## EHD1 (EH domain-containing protein 1), Bos taurus [Q5E9R3]

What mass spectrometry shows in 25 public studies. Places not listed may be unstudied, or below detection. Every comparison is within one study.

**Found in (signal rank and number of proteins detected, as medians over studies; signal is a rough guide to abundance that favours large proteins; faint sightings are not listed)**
  kidney | #150 of 5200 (1 study)
  granulosa cells | #390 of 4100 (1 study)
  milk somatic cells | #260 of 1500 (1 study)
  endometrial epithelial cells | #300 of 1700 (1 study)
  rumen epithelium | #400 of 3000 (1 study)
  MDBK cells | #430 of 3100 (1 study)
  MDBK cells (Bos taurus with Caprine alphaherpesvirus 1) | #450 of 3100 (1 study)
  skeletal muscle | #250 of 940 (1 study)
  arcuate nucleus | #530 of 4300 (1 study)
  anterior pituitary | #520 of 3800 (1 study)
  testis | #580 of 4400 (1 study)
  blastocyst | #400 of 2200 (2 studies, 240 to 570)
  myoblasts | #750 of 4800 (1 study)
  8-12 cell embryo | #440 of 1600 (1 study)
  4-6 cell embryo | #480 of 1600 (1 study)
  embryo | #530 of 1700 (1 study)
  blood serum | #260 of 400 (1 study)
  peripheral blood lymphocytes | #600 of 1900 (1 study)
  corpus luteum | #630 of 1700 (1 study)
  submandibular gland | #1500 of 3100 (1 study)

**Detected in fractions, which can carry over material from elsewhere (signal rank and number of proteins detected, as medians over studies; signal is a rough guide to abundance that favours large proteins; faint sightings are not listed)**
  BL20 cells, extracellular vesicles (Bos taurus with Theileria annulata) | #86 of 810 (1 study)
  heart, mitochondria | #220 of 3500 (1 study)
  lens cortex, insoluble fraction | #180 of 1200 (1 study)
  uterine fluid, extracellular vesicles | #250 of 1600 (2 studies, 190 to 310)
  oviduct, decellularized extracellular matrix | #570 of 2500 (1 study)

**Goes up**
  heat inactivation after EV depletion vs heat inactivation before EV depletion — small extracellular vesicles isolated by ultracentrifugation from foetal bovine serum — 2.2-fold (n=3)
  conventional differentiation medium vs undifferentiated myoblasts in myoblast medium — primary bovine myoblast lines derived from skeletal muscle and expanded in culture — 1.5-fold (n=2)

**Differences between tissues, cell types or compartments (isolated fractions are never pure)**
  endometrium vs oviduct — Bos taurus decellularized extracellular matrix — 1.8-fold lower (n=10)
  outer cortex region 2 vs inner cortex — insoluble fraction of lens cortex fiber cells from bovine lenses — 1.8-fold higher (n=4)